== Proteins of the villous core microdissected from human term placenta [1-268 of 537] ==

The villous core is the connective-tissue centre of each placental villus. It holds fibroblasts, fetal blood vessels with their smooth muscle, and resident macrophages (Hofbauer cells), all beneath the trophoblast covering. Small regions of core were laser-microdissected from frozen sections of a single full-term placenta delivered by caesarean section, and analysed by label-free LC-MS/MS after one-pot microscale processing.

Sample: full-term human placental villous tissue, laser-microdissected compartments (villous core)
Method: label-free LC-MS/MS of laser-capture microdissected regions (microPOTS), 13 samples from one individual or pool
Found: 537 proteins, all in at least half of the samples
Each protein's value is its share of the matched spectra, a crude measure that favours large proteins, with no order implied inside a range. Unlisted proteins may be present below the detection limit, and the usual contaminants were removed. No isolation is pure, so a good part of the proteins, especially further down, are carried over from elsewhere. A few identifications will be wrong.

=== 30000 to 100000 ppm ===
Collagen alpha-3(VI) chain (COL6A3): annotated in: secreted and extracellular space.

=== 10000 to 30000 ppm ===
Actin, cytoplasmic 1 (ACTB/ACTG1): annotated in: cytoplasm and cytoskeleton; Albumin (ALB): annotated in: secreted; Collagen alpha-1(XIV) chain (COL14A1): annotated in: secreted and extracellular space; Collagen alpha-1(VI) chain (COL6A1): annotated in: secreted and extracellular space; Coagulation factor XIII A chain (F13A1): annotated in: cytoplasm and secreted; Filamin-A (FLNA): annotated in: cytoplasm and cell cortex; Basement membrane-specific heparan sulfate proteoglycan core protein (HSPG2): annotated in: secreted and extracellular space; Laminin subunit beta-2 (LAMB2): annotated in: secreted and extracellular space; Laminin subunit gamma-1 (LAMC1): annotated in: secreted and extracellular space; Myosin-11 (MYH11): annotated in: melanosome; Myosin-9 (MYH9): annotated in: cytoplasm and cytoskeleton; Plectin (PLEC): annotated in: cytoplasm and cytoskeleton; Vimentin (VIM): annotated in: cytoplasm and cytoskeleton.

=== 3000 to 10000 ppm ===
Alpha-2-macroglobulin (A2M): annotated in: secreted; Actin, aortic smooth muscle (ACTA2/ACTG2/ACTC1): annotated in: cytoplasm and cytoskeleton; Alpha-actinin-4 (ACTN4): annotated in: nucleus and cytoplasm; Neuroblast differentiation-associated protein AHNAK (AHNAK): annotated in: nucleus; Annexin A1 (ANXA1): annotated in: nucleus and cytoplasm; Annexin A2 (ANXA2): annotated in: secreted and extracellular space; Annexin A5 (ANXA5); Annexin A6 (ANXA6): annotated in: cytoplasm and melanosome; ATP synthase F(1) complex subunit alpha, mitochondrial (ATP5F1A): annotated in: mitochondrion and cell membrane; ATP synthase F(1) complex subunit beta, mitochondrial (ATP5F1B): annotated in: mitochondrion; Complement C3 (C3): annotated in: secreted and cell surface; Caldesmon (CALD1): annotated in: cytoplasm and cytoskeleton; Caveolae-associated protein 1 (CAVIN1): annotated in: membrane and caveola; Clathrin heavy chain 1 (CLTC): annotated in: cytoplasmic vesicle membrane and membrane; Collagen alpha-1(I) chain (COL1A1): annotated in: secreted and extracellular space; Collagen alpha-2(I) chain (COL1A2): annotated in: secreted and extracellular space; Collagen alpha-2(VI) chain (COL6A2): annotated in: secreted and extracellular space; Desmin (DES): annotated in: cytoplasm and myofibril; Desmoplakin (DSP): annotated in: cell junction and desmosome; Elongation factor 2 (EEF2): annotated in: cytoplasm and nucleus; Fibrillin-1 (FBN1): annotated in: secreted and extracellular space; Filamin-B (FLNB): annotated in: cytoplasm and cell cortex; Fibronectin (FN1): annotated in: secreted and extracellular space; Fascin (FSCN1): annotated in: cytoplasm and cytosol; Glyceraldehyde-3-phosphate dehydrogenase (GAPDH): annotated in: cytoplasm and cytosol; Histone H2B type 1-K (H2BC12/H2BC12L/H2BC5/…): annotated in: nucleus and chromosome; Histone H4 (H4C1): annotated in: nucleus and chromosome; Hemoglobin subunit alpha (HBA1); Hemoglobin subunit beta (HBB).
Hemoglobin subunit gamma-1 (HBG1); Heterogeneous nuclear ribonucleoproteins A2/B1 (HNRNPA2B1): annotated in: nucleus and nucleoplasm; Heterogeneous nuclear ribonucleoprotein K (HNRNPK): annotated in: cytoplasm and nucleus; Endoplasmin (HSP90B1): annotated in: endoplasmic reticulum and sarcoplasmic reticulum lumen; Endoplasmic reticulum chaperone BiP (HSPA5): annotated in: endoplasmic reticulum and melanosome; Heat shock cognate 71 kDa protein (HSPA8): annotated in: cytoplasm and melanosome; Immunoglobulin heavy constant gamma 1 (IGHG1): annotated in: secreted and cell membrane; Ras GTPase-activating-like protein IQGAP1 (IQGAP1): annotated in: cell membrane and nucleus; BTB/POZ domain-containing protein KCTD12 (KCTD12): annotated in: presynaptic cell membrane and postsynaptic cell membrane; Keratin, type I cytoskeletal 18 (KRT18): annotated in: nucleus and cytoplasm; Keratin, type II cytoskeletal 8 (KRT8): annotated in: cytoplasm and nucleus; Laminin subunit alpha-2 (LAMA2): annotated in: secreted and extracellular space; Laminin subunit alpha-4 (LAMA4): annotated in: secreted and extracellular space; Laminin subunit alpha-5 (LAMA5): annotated in: secreted and extracellular space; Laminin subunit beta-1 (LAMB1): annotated in: secreted and extracellular space; Plastin-2 (LCP1): annotated in: cytoplasm and cytoskeleton; Prelamin-A/C (LMNA): annotated in: nucleus and nucleoplasm; Lamin-B2 (LMNB2): annotated in: nucleus; Lumican (LUM): annotated in: secreted and extracellular space; Moesin (MSN): annotated in: cell membrane and cytoplasm; Myosin-10 (MYH10): annotated in: cell projection and lamellipodium; Myosin regulatory light chain 12B (MYL12B/MYL12A); Nidogen-1 (NID1): annotated in: secreted and extracellular space; Nidogen-2 (NID2): annotated in: secreted and extracellular space; Protein disulfide-isomerase (P4HB): annotated in: endoplasmic reticulum and melanosome; Protein disulfide-isomerase A3 (PDIA3): annotated in: endoplasmic reticulum and melanosome; Pyruvate kinase PKM (PKM): annotated in: cytoplasm and nucleus; Alpha-1-antitrypsin (SERPINA1): annotated in: secreted and endoplasmic reticulum; Spectrin alpha chain, non-erythrocytic 1 (SPTAN1): annotated in: cytoplasm and cytoskeleton.
Spectrin beta chain, non-erythrocytic 1 (SPTBN1): annotated in: cytoplasm and cytoskeleton; Transgelin (TAGLN): annotated in: cytoplasm; Transgelin-2 (TAGLN2); Serotransferrin (TF): annotated in: secreted; Talin-1 (TLN1): annotated in: cell projection and ruffle membrane; Tropomyosin alpha-4 chain (TPM4): annotated in: cytoplasm and cytoskeleton; Tubulin alpha-1B chain (TUBA1B): annotated in: cytoplasm and cytoskeleton; Tubulin beta chain (TUBB): annotated in: cytoplasm and cytoskeleton; Vinculin (VCL): annotated in: cell membrane and cell junction; 14-3-3 protein zeta/delta (YWHAZ): annotated in: cytoplasm and melanosome.

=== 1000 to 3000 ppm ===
Alpha-actinin-1 (ACTN1): annotated in: cytoplasm and cytoskeleton; Angiotensinogen (AGT): annotated in: secreted; Fructose-bisphosphate aldolase A (ALDOA): annotated in: cytoplasm and myofibril; Aminopeptidase N (ANPEP): annotated in: cell membrane; Annexin A11 (ANXA11): annotated in: cytoplasm and melanosome; Annexin A3 (ANXA3); Annexin A4 (ANXA4): annotated in: zymogen granule membrane; Amine oxidase [copper-containing] 3 (AOC3): annotated in: cell membrane.
AP-2 complex subunit alpha-2 (AP2A2/AP2A1): annotated in: cell membrane and membrane; Apolipoprotein A-I (APOA1): annotated in: secreted; Calmodulin-1 (CALM1/CALM2/CALM3): annotated in: cytoplasm and cytoskeleton; Calreticulin (CALR): annotated in: endoplasmic reticulum and cytoplasm; Calnexin (CANX): annotated in: endoplasmic reticulum and mitochondrion; Adenylyl cyclase-associated protein 1 (CAP1): annotated in: cell membrane; F-actin-capping protein subunit beta (CAPZB): annotated in: cytoplasm and cytoskeleton; Catalase (CAT): annotated in: peroxisome.
Caveolin-1 (CAV1): annotated in: Golgi and cell membrane; T-complex protein 1 subunit beta (CCT2): annotated in: cytoplasm; Cofilin-1 (CFL1/CFL2): annotated in: nucleus and cytoplasm; Cytoskeleton-associated protein 4 (CKAP4): annotated in: endoplasmic reticulum and cell membrane; Chloride intracellular channel protein 1 (CLIC1): annotated in: nucleus and cytoplasm; Collagen alpha-1(XV) chain (COL15A1): annotated in: secreted and extracellular space; Collagen alpha-1(XVIII) chain (COL18A1): annotated in: secreted and extracellular space; Collagen alpha-2(IV) chain (COL4A2): annotated in: secreted and extracellular space.
Collagen alpha-1(V) chain (COL5A1): annotated in: secreted and extracellular space; Chorionic somatomammotropin hormone 1 (CSH1/CSH2): annotated in: secreted; Chondroitin sulfate proteoglycan 4 (CSPG4): annotated in: cell membrane and apical cell membrane; Decorin (DCN): annotated in: secreted and extracellular space; ATP-dependent RNA helicase A (DHX9): annotated in: nucleus and nucleoplasm; Dipeptidyl peptidase 4 (DPP4): annotated in: secreted and cell membrane; Cytoplasmic dynein 1 heavy chain 1 (DYNC1H1): annotated in: cytoplasm and cytoskeleton; Elongation factor 1-alpha 1 (EEF1A1/EEF1A1P5): annotated in: cytoplasm and nucleus.
Elongation factor 1-gamma (EEF1G); EH domain-containing protein 2 (EHD2): annotated in: cell membrane and membrane; Eukaryotic initiation factor 4A-I (EIF4A1): annotated in: cytoplasm and perinuclear region; Eukaryotic translation initiation factor 5A-1 (EIF5A): annotated in: cytoplasm and nucleus; EMILIN-1 (EMILIN1): annotated in: secreted and extracellular space; Alpha-enolase (ENO1): annotated in: cytoplasm and cell membrane; Ezrin (EZR): annotated in: apical cell membrane and cell projection; Fatty acid-binding protein, adipocyte (FABP4): annotated in: cytoplasm and nucleus.
Fibrinogen alpha chain (FGA): annotated in: secreted; Rab GDP dissociation inhibitor beta (GDI2): annotated in: cytoplasm and membrane; Guanine nucleotide-binding protein G(i) subunit alpha-2 (GNAI2): annotated in: cytoplasm and cytoskeleton; Gelsolin (GSN): annotated in: cytoplasm and cytoskeleton; Glutathione S-transferase P (GSTP1): annotated in: cytoplasm and mitochondrion; Histone H2A type 1-B/E (H2AC4/H2AC25/H2AC6): annotated in: nucleus and chromosome; Trifunctional enzyme subunit beta, mitochondrial (HADHB): annotated in: mitochondrion and endoplasmic reticulum; Hemoglobin subunit gamma-2 (HBG2).
HLA class I histocompatibility antigen, A alpha chain (HLA-A): annotated in: cell membrane and endoplasmic reticulum; HLA class I histocompatibility antigen, B alpha chain (HLA-B): annotated in: cell membrane and endoplasmic reticulum; Heterogeneous nuclear ribonucleoprotein A1 (HNRNPA1): annotated in: nucleus and cytoplasm; Heterogeneous nuclear ribonucleoprotein A3 (HNRNPA3): annotated in: nucleus; Heterogeneous nuclear ribonucleoproteins C1/C2 (HNRNPC): annotated in: nucleus; Heterogeneous nuclear ribonucleoprotein H (HNRNPH1): annotated in: nucleus and nucleoplasm; Heterogeneous nuclear ribonucleoprotein M (HNRNPM): annotated in: nucleus and nucleolus; Heterogeneous nuclear ribonucleoprotein U (HNRNPU): annotated in: nucleus and chromosome.
17-beta-hydroxysteroid dehydrogenase type 2 (HSD17B2): annotated in: endoplasmic reticulum; Heat shock protein HSP 90-alpha (HSP90AA1): annotated in: nucleus and cytoplasm; Heat shock protein HSP 90-beta (HSP90AB1): annotated in: cytoplasm and melanosome; Heat shock 70 kDa protein 1A (HSPA1A/HSPA1B): annotated in: cytoplasm and nucleus; Heat shock-related 70 kDa protein 2 (HSPA2): annotated in: cytoplasm and cytoskeleton; Stress-70 protein, mitochondrial (HSPA9): annotated in: mitochondrion and nucleus; Heat shock protein beta-1 (HSPB1): annotated in: cytoplasm and nucleus; 60 kDa heat shock protein, mitochondrial (HSPD1): annotated in: mitochondrion.
Isocitrate dehydrogenase [NADP], mitochondrial (IDH2): annotated in: mitochondrion; Immunoglobulin kappa constant (IGKC): annotated in: secreted and cell membrane; Junction plakoglobin (JUP): annotated in: cell junction and adherens junction; LIM and SH3 domain protein 1 (LASP1): annotated in: cytoplasm and cell cortex; L-lactate dehydrogenase A chain (LDHA): annotated in: cytoplasm; L-lactate dehydrogenase B chain (LDHB): annotated in: cytoplasm and mitochondrion; Lamin-B1 (LMNB1): annotated in: nucleus; Macrophage mannose receptor 1 (MRC1): annotated in: endosome membrane and cell membrane.
Myosin light polypeptide 6 (MYL6); Myosin light chain kinase, smooth muscle (MYLK): annotated in: cytoplasm and cell projection; Unconventional myosin-Ic (MYO1C): annotated in: cytoplasm and nucleus; Nucleolin (NCL): annotated in: nucleus and nucleolus; Puromycin-sensitive aminopeptidase (NPEPPS): annotated in: cytoplasm and cytosol; Nucleophosmin (NPM1): annotated in: nucleus and nucleolus; Poly(rC)-binding protein 1 (PCBP1): annotated in: nucleus and cytoplasm; Protein disulfide-isomerase A4 (PDIA4): annotated in: endoplasmic reticulum and melanosome.
Protein disulfide-isomerase A6 (PDIA6): annotated in: endoplasmic reticulum and cell membrane; Platelet endothelial cell adhesion molecule (PECAM1): annotated in: cell membrane and membrane raft; Profilin-1 (PFN1): annotated in: cytoplasm and cytoskeleton; Phosphoglycerate kinase 1 (PGK1): annotated in: cytoplasm and cytosol; Prohibitin 1 (PHB1): annotated in: mitochondrion and nucleus; Prohibitin-2 (PHB2): annotated in: mitochondrion and cytoplasm; Periostin (POSTN): annotated in: Golgi and secreted; Peptidyl-prolyl cis-trans isomerase A (PPIA): annotated in: cytoplasm and secreted.
Peroxiredoxin-2 (PRDX2): annotated in: cytoplasm; Peroxiredoxin-5, mitochondrial (PRDX5): annotated in: mitochondrion and cytoplasm; Peroxiredoxin-6 (PRDX6): annotated in: cytoplasm and lysosome; Proteasome subunit alpha type-7 (PSMA7): annotated in: cytoplasm and nucleus; Polypyrimidine tract-binding protein 1 (PTBP1): annotated in: nucleus; Ras-related protein Rab-5C (RAB5C): annotated in: cell membrane and early endosome membrane; Ras-related protein Rab-7a (RAB7A): annotated in: cytoplasmic vesicle and phagosome membrane; UV excision repair protein RAD23 homolog B (RAD23B): annotated in: nucleus and cytoplasm.
Ras-related protein Rap-1b-like protein (RAP1BL/RAP1B/RAP1A): annotated in: cell membrane and cytoplasm; Large ribosomal subunit protein uL4 (RPL4): annotated in: cytoplasm; Large ribosomal subunit protein eL6 (RPL6): annotated in: cytoplasm and cytosol; Large ribosomal subunit protein uL10 (RPLP0/RPLP0P6): annotated in: nucleus and cytoplasm; Dolichyl-diphosphooligosaccharide--protein glycosyltransferase subunit 1 (RPN1): annotated in: endoplasmic reticulum and melanosome; Small ribosomal subunit protein uS13 (RPS18): annotated in: cytoplasm; Small ribosomal subunit protein uS3 (RPS3): annotated in: cytoplasm and nucleus; Ribosome-binding protein 1 (RRBP1): annotated in: endoplasmic reticulum.
Septin-2 (SEPTIN2): annotated in: cytoplasm and cytoskeleton; Septin-7 (SEPTIN7): annotated in: cytoplasm and chromosome; Serpin B6 (SERPINB6): annotated in: cytoplasm; Serpin H1 (SERPINH1): annotated in: endoplasmic reticulum; Splicing factor, proline- and glutamine-rich (SFPQ): annotated in: nucleus and cytoplasm; SH3 domain-binding glutamic acid-rich-like protein 3 (SH3BGRL3): annotated in: cytoplasm and cytosol; ADP/ATP translocase 2 (SLC25A5): annotated in: mitochondrion and membrane; Stomatin (STOM): annotated in: cell membrane and cytoplasm.
Transforming growth factor-beta-induced protein ig-h3 (TGFBI): annotated in: secreted and extracellular space; Protein-glutamine gamma-glutamyltransferase 2 (TGM2): annotated in: cytoplasm and cytosol; Tight junction protein 1 (TJP1): annotated in: cell membrane and cell junction; Transketolase (TKT); Tropomyosin alpha-1 chain (TPM1): annotated in: cytoplasm and cytoskeleton; Tropomyosin beta chain (TPM2): annotated in: cytoplasm and cytoskeleton; Ubiquitin-like modifier-activating enzyme 1 (UBA1): annotated in: cytoplasm and mitochondrion; Polyubiquitin-B (UBB/UBC/RPS27A/…): annotated in: cytoplasm and nucleus.
Synaptic vesicle membrane protein VAT-1 homolog (VAT1): annotated in: cytoplasm and mitochondrion; Transitional endoplasmic reticulum ATPase (VCP): annotated in: cytoplasm and cytosol; Tryptophan--tRNA ligase, cytoplasmic (WARS1): annotated in: cytoplasm; X-ray repair cross-complementing protein 6 (XRCC6): annotated in: nucleus and chromosome; 14-3-3 protein beta/alpha (YWHAB): annotated in: cytoplasm and melanosome; 14-3-3 protein epsilon (YWHAE): annotated in: nucleus and cytoplasm.

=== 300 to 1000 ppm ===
Aldo-keto reductase family 1 member A1 (AKR1A1): annotated in: cytoplasm and cytosol; Aldo-keto reductase family 1 member B1 (AKR1B1): annotated in: cytoplasm; Annexin A7 (ANXA7); Apolipoprotein E (APOE): annotated in: secreted and extracellular space; ATP synthase peripheral stalk subunit OSCP, mitochondrial (ATP5PO): annotated in: mitochondrion; Biglycan (BGN): annotated in: secreted and extracellular space; Calpain-2 catalytic subunit (CAPN2): annotated in: cytoplasm and cell membrane; T-complex protein 1 subunit theta (CCT8): annotated in: cytoplasm and cytoskeleton; Clathrin light chain A (CLTA): annotated in: cytoplasmic vesicle membrane and membrane; Collagen alpha-1(IV) chain (COL4A1): annotated in: secreted and extracellular space; Coronin-1A (CORO1A): annotated in: cytoplasm and cytoskeleton; Coactosin-like protein (COTL1): annotated in: cytoplasm and cytoskeleton; NADH-cytochrome b5 reductase 3 (CYB5R3): annotated in: endoplasmic reticulum and mitochondrion; Disabled homolog 2 (DAB2): annotated in: cytoplasm and cytoplasmic vesicle; Dihydropyrimidinase-related protein 2 (DPYSL2): annotated in: cytoplasm and cytosol; Eukaryotic translation initiation factor 4H (EIF4H): annotated in: cytoplasm and perinuclear region; Ectonucleotide pyrophosphatase/phosphodiesterase family member 1 (ENPP1): annotated in: cell membrane and basolateral cell membrane.
Extended synaptotagmin-1 (ESYT1): annotated in: endoplasmic reticulum and cell membrane; Fibrillin-2 (FBN2): annotated in: secreted and extracellular space; Fibrinogen beta chain (FGB): annotated in: secreted; Neutral alpha-glucosidase AB (GANAB): annotated in: endoplasmic reticulum and Golgi; Guanine nucleotide-binding protein G(I)/G(S)/G(T) subunit beta-1 (GNB1/GNB2/GNB4); Histone H1.4 (H1-4/H1-3/H1-2/…): annotated in: nucleus and chromosome; Histone H2B type 1-J (H2BC11/H2BC17/H2BC3/…): annotated in: nucleus and chromosome; Histone H3.1 (H3C1/H3-3A/H3-4/…): annotated in: nucleus and chromosome; Hemopexin (HPX): annotated in: secreted; Interleukin enhancer-binding factor 2 (ILF2): annotated in: nucleus and nucleolus; Ras GTPase-activating-like protein IQGAP2 (IQGAP2); Cytosol aminopeptidase (LAP3): annotated in: cytoplasm; Core histone macro-H2A.1 (MACROH2A1): annotated in: nucleus and chromosome; Cell surface glycoprotein MUC18 (MCAM): annotated in: membrane; Malate dehydrogenase, cytoplasmic (MDH1): annotated in: cytoplasm and cytosol; Multimerin-2 (MMRN2): annotated in: secreted and extracellular space; Myoferlin (MYOF): annotated in: cell membrane and nucleus.
Programmed cell death 6-interacting protein (PDCD6IP): annotated in: cytoplasm and cytosol; ATP-dependent 6-phosphofructokinase, liver type (PFKL): annotated in: cytoplasm; Protein PML (PML): annotated in: nucleus and nucleoplasm; Peptidyl-prolyl cis-trans isomerase B (PPIB): annotated in: virion and endoplasmic reticulum; Serine/threonine-protein phosphatase 2A 65 kDa regulatory subunit A alpha isoform (PPP2R1A/PPP2R1B): annotated in: cytoplasm and nucleus; Proteasome activator complex subunit 2 (PSME2); Glycogen phosphorylase, liver form (PYGL): annotated in: cytoplasm and cytosol; Ras-related protein Rab-11A (RAB11A/RAB11B): annotated in: cell membrane and endosome membrane; Ras-related protein Rab-1A (RAB1A/RAB1B): annotated in: Golgi and endoplasmic reticulum; Small ribosomal subunit protein RACK1 (RACK1): annotated in: cell membrane and cytoplasm; RNA-binding motif protein, X chromosome (RBMX/RBMXL1): annotated in: nucleus; Large ribosomal subunit protein eL15 (RPL15): annotated in: cytoplasm; Large ribosomal subunit protein P2 (RPLP2); Small ribosomal subunit protein eS8 (RPS8): annotated in: cytoplasm and membrane; Small ribosomal subunit protein uS2B (RPSA2/RPSA): annotated in: cell membrane and cytoplasm; Septin-9 (SEPTIN9): annotated in: cytoplasm and cytoskeleton; Solute carrier family 2, facilitated glucose transporter member 1 (SLC2A1): annotated in: cell membrane and melanosome.
Staphylococcal nuclease domain-containing protein 1 (SND1): annotated in: cytoplasm and nucleus; Sorting nexin-2 (SNX2): annotated in: early endosome membrane and cell projection; Sorting nexin-3 (SNX3): annotated in: early endosome and cytoplasmic vesicle; Serine/arginine-rich splicing factor 1 (SRSF1): annotated in: cytoplasm and nucleus; Tropomyosin alpha-3 chain (TPM3): annotated in: cytoplasm and cytoskeleton; Elongation factor Tu, mitochondrial (TUFM): annotated in: mitochondrion; 14-3-3 protein gamma (YWHAG): annotated in: cytoplasm and cytosol; 14-3-3 protein eta (YWHAH); 14-3-3 protein theta (YWHAQ): annotated in: cytoplasm.

Extracellular matrix leads the list: collagen VI, collagen XIV, collagen I, laminins, perlecan and nidogen, alongside vimentin, which marks mesenchymal cells. Smooth-muscle myosin-11, desmin and caldesmon point to the vessel walls of stem villi, and fetal hemoglobin gamma reflects blood in fetal capillaries. Coagulation factor XIII A, typical of Hofbauer cells, is also prominent. Trophoblast keratin 8 appears at lower levels, likely because the edge of the cut includes some of the covering layer.